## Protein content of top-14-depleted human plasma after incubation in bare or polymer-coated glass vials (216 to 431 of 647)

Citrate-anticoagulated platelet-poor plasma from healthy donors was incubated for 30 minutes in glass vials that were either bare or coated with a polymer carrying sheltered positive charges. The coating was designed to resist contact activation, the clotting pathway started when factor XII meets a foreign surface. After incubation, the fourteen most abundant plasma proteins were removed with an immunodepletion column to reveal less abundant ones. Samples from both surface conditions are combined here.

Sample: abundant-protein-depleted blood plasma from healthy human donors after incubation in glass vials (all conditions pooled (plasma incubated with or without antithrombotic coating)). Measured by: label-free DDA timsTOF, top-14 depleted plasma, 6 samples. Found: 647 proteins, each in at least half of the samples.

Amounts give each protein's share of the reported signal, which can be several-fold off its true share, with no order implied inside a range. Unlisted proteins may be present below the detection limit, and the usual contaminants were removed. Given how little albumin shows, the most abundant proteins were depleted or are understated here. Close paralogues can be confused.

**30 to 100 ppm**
ACE (Angiotensin-converting enzyme)
ADIPOQ (Adiponectin)
ALCAM (CD166 antigen)
ALDOA (Fructose-bisphosphate aldolase A)
ALDOB (Fructose-bisphosphate aldolase)
APOF (Apolipoprotein F)
CA2 (Carbonic anhydrase 2)
CAT (Catalase)
CD44 (CD44 antigen)
CDH1 (Cadherin-1)
CR2 (Complement receptor type 2)
CST3 (Cystatin-C)
DSG2 (Desmoglein-2)
ERAP1 (Endoplasmic reticulum aminopeptidase 1)
FAP (Prolyl endopeptidase FAP)
FBN1 (Fibrillin-1)
FCGR3A (Low affinity immunoglobulin gamma Fc region receptor III-A)
FUCA2 (Plasma alpha-L-fucosidase)
H6PD (GDH/6PGL endoplasmic bifunctional protein)
IGF1 (Insulin-like growth factor 1)
IGFBP2 (Insulin-like growth factor-binding protein 2)
IGFBP5 (Insulin-like growth factor-binding protein 5)
IGHV4-28 (Immunoglobulin heavy variable 4-28)
IGKV1-27 (Immunoglobulin kappa variable 1-27)
IGKV2D-29 (Immunoglobulin kappa variable 2D-29)
IL1RAP (Interleukin-1 receptor accessory protein)
ITGA2B (Integrin alpha-IIb)
ITGB1 (Integrin beta)
JCHAIN (Immunoglobulin J chain)
LDHB (L-lactate dehydrogenase)
MCAM (Cell surface glycoprotein MUC18)
MINPP1 (Multiple inositol polyphosphate phosphatase 1)
NEO1 (Neogenin)
NID1 (Nidogen-1)
ORM2 (Alpha-1-acid glycoprotein 2)
P4HB (Protein disulfide-isomerase)
PCOLCE (Procollagen C-endopeptidase enhancer 1)
PLA2G7 (Platelet-activating factor acetylhydrolase)
PRDX2 (Peroxiredoxin-2)
PROCR (Endothelial protein C receptor)
PVR (Poliovirus receptor)
ROBO4 (Roundabout homolog 4)
SPARCL1 (SPARC-like protein 1)
SPP2 (Secreted phosphoprotein 24)
SPTBN4 (Spectrin beta chain)
THBS1 (Thrombospondin-1)

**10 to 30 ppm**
AHCYL1 (S-adenosylhomocysteine hydrolase-like protein 1)
ALDH16A1 (Aldehyde dehydrogenase family 16 member A1)
AMY2A (Pancreatic alpha-amylase)
ANG (Angiogenin)
APMAP (Adipocyte plasma membrane-associated protein)
BCAM (Basal cell adhesion molecule)
BST1 (ADP-ribosyl cyclase/cyclic ADP-ribose hydrolase 2)
CADM1 (Cell adhesion molecule 1)
CALR (Calreticulin)
CAMP (Cathelicidin antimicrobial peptide)
CBLN4 (Cerebellin-4)
CD109 (CD109 antigen)
CD93 (Complement component C1q receptor)
CDH2 (Cadherin-2)
CNTFR (Ciliary neurotrophic factor receptor subunit alpha)
COL18A1 (Collagen alpha-1(XVIII) chain)
COL1A1 (Collagen alpha-1(I) chain)
COL6A1 (Collagen alpha-1(VI) chain)
COL6A2 (Collagen alpha-2(VI) chain)
COLEC10 (Collectin-10)
CST6 (Cystatin-M)
CTSB (Cathepsin B)
CTSS (Cathepsin S)
CTSZ (Cathepsin Z)
DSP (Desmoplakin)
DYNC1H1 (Cytoplasmic dynein 1 heavy chain 1)
ENG (Endoglin)
ENO1 (Alpha-enolase)
ENPP2 (Ectonucleotide pyrophosphatase/phosphodiesterase family member 2)
F7 (Coagulation factor VII)
FLT4 (Vascular endothelial growth factor receptor 3)
FUCA1 (Tissue alpha-L-fucosidase)
GNPTG (N-acetylglucosamine-1-phosphotransferase subunit gamma)
GPNMB (Transmembrane glycoprotein NMB)
GSR (Glutathione reductase, mitochondrial)
HEG1 (Protein HEG homolog 1)
HLA-C (HLA class I histocompatibility antigen, C alpha chain)
HPD (4-hydroxyphenylpyruvate dioxygenase)
HSP90B1 (Endoplasmin)
ICAM1 (Intercellular adhesion molecule 1)
ICAM3 (Intercellular adhesion molecule 3)
IGFBP1 (Insulin-like growth factor-binding protein 1)
IGFBP4 (Insulin-like growth factor-binding protein 4)
IGHG4 (Immunoglobulin heavy constant gamma 4)
IGHV1-69 (Immunoglobulin heavy variable 1-69)
IGHV3-66 (Immunoglobulin heavy variable 3-66)
IGKV1-33 (Immunoglobulin kappa variable 1-33)
IGKV1-5 (Immunoglobulin kappa variable 1-5)
IGKV3-15 (Immunoglobulin kappa variable 3-15)
IGKV3-20 (Immunoglobulin kappa variable 3-20)
IGKV3D-11 (Immunoglobulin kappa variable 3D-11)
IGLV1-44 (Immunoglobulin lambda variable 1-44)
IL6ST (Interleukin-6 receptor subunit beta)
ISLR (Immunoglobulin superfamily containing leucine-rich repeat protein)
KIT (Mast/stem cell growth factor receptor Kit)
KRT7 (Keratin, type II cytoskeletal 7)
LAMB1 (Laminin subunit beta-1)
LAMP1 (Lysosome-associated membrane glycoprotein 1)
LAMP2 (Lysosome-associated membrane glycoprotein 2)
MAN1A1 (Mannosyl-oligosaccharide 1,2-alpha-mannosidase IA)
MAN2A1 (Alpha-mannosidase 2)
MEGF8 (Multiple epidermal growth factor-like domains protein 8)
MET (Hepatocyte growth factor receptor)
MMP2 (72 kDa type IV collagenase)
MRC2 (C-type mannose receptor 2)
NAGLU (Alpha-N-acetylglucosaminidase)
NEGR1 (Neuronal growth regulator 1)
NRP2 (Neuropilin-2)
PDIA3 (Protein disulfide-isomerase A3)
PKM (Pyruvate kinase)
PLXDC1 (Plexin domain-containing protein 1)
PNLIP (Pancreatic triacylglycerol lipase)
PODXL (Podocalyxin)
PON3 (Serum paraoxonase/lactonase 3)
POSTN (Periostin)
PRG2 (Bone marrow proteoglycan)
PRKCSH (Glucosidase 2 subunit beta)
PTPRF (Receptor-type tyrosine-protein phosphatase F)
PTPRG (Receptor-type tyrosine-protein phosphatase gamma)
PTPRJ (Protein-tyrosine-phosphatase)
S100A6 (Protein S100-A6)
SAA2 (Serum amyloid A-2 protein)
SELENBP1 (Methanethiol oxidase)
SELL (L-selectin)
SELP (p-selectin)
SLC3A2 (4F2 cell-surface antigen heavy chain)
SOD3 (Extracellular superoxide dismutase [Cu-Zn])
SPINT1 (Kunitz-type protease inhibitor 1)
SSC5D (Soluble scavenger receptor cysteine-rich domain-containing protein SSC5D)
TIMP2 (Metalloproteinase inhibitor 2)
UMOD (Uromodulin)
VNN1 (Pantetheinase)

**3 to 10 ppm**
A0A1B0GU92 (Peptidase A1 domain-containing protein)
A2ML1 (Alpha-2-macroglobulin-like protein 1)
ADA2 (Adenosine deaminase)
ADAMTSL4 (ADAMTS-like protein 4)
ADGRF5 (Adhesion G protein-coupled receptor F5)
AGRN (Agrin)
ANGPTL3 (Angiopoietin-related protein 3)
ARMH4 (Armadillo-like helical domain-containing protein 4)
ART3 (Ecto-ADP-ribosyltransferase 3)
AXL (Tyrosine-protein kinase receptor UFO)
B4GAT1 (Beta-1,4-glucuronyltransferase 1)
BLVRB (Flavin reductase (NADPH))
CCL14 (C-C motif chemokine)
CD248 (Endosialin)
CDH17 (Cadherin-17)
CETP (Cholesteryl ester transfer protein)
CKM (Creatine kinase M-type)
CNTN4 (Contactin-4)
CRP (C-reactive protein)
DAG1 (Dystroglycan 1)
DPEP2 (Dipeptidase 2)
DSC2 (Desmocollin-2)
ENPEP (Glutamyl aminopeptidase)
ENPP1 (Ectonucleotide pyrophosphatase/phosphodiesterase family member 1)
ESAM (Endothelial cell-selective adhesion molecule)
EXTL2 (Exostosin-like 2)
FAH (Fumarylacetoacetase)
FSTL1 (Follistatin-related protein 1)
GALNT2 (Polypeptide N-acetylgalactosaminyltransferase 2)
GAPDH (Glyceraldehyde-3-phosphate dehydrogenase)
GOT1 (Aspartate aminotransferase, cytoplasmic)
GRN (Progranulin)
GSTO1 (Glutathione S-transferase omega-1)
HSPA8 (Heat shock cognate 71 kDa protein)
IGHV4-59 (Immunoglobulin heavy variable 4-59)
IGKV1-39 (Immunoglobulin kappa variable 1-39)
IGLC7 (Immunoglobulin lambda constant 7)
IGLV1-51 (Immunoglobulin lambda variable 1-51)
IGLV3-21 (Immunoglobulin lambda variable 3-21)
IGLV3-25 (Immunoglobulin lambda variable 3-25)
IGLV7-46 (Immunoglobulin lambda variable 7-46)
IGLV9-49 (Immunoglobulin lambda variable 9-49)
L1CAM (Neural cell adhesion molecule L1)
LBP (Lipopolysaccharide-binding protein)
LDHA (L-lactate dehydrogenase A chain)
LILRA1 (Leukocyte immunoglobulin-like receptor subfamily A member 1)
LMAN2 (Vesicular integral-membrane protein VIP36)
LTF (Lactotransferrin)
MANBA (Beta-mannosidase)
MMRN1 (Multimerin-1)
MYOC (Myocilin)
NOTCH2 (Neurogenic locus notch homolog protein 2)
OAF (Out at first protein homolog)
OLFM1 (Noelin)
OMD (Osteomodulin)
PAM (Peptidylamidoglycolate lyase)
PDGFRB (Platelet-derived growth factor receptor beta)
PECAM1 (Platelet endothelial cell adhesion molecule)
PFN1 (Profilin-1)
PLS3 (Plastin-3)
PRCP (Lysosomal Pro-X carboxypeptidase)
PRDX6 (Peroxiredoxin-6)
PSAP (Prosaposin)
PTPRM (Receptor-type tyrosine-protein phosphatase mu)
PTPRS (Receptor-type tyrosine-protein phosphatase S)
PTPRZ1 (Protein-tyrosine-phosphatase)
PZP (Pregnancy zone protein)
RECK (Reversion-inducing cysteine-rich protein with Kazal motifs)
SEMA4B (Semaphorin-4B)
SLC38A10 (Solute carrier family 38 member 10)
SPARC (SPARC)
STAB1 (Stabilin-1)
TAGLN2 (Transgelin-2)
TCN1 (Transcobalamin-1)
TIE1 (Tyrosine-protein kinase receptor Tie-1)
TPI1 (Triosephosphate isomerase)
TTN (Titin)
VCAN (Versican core protein)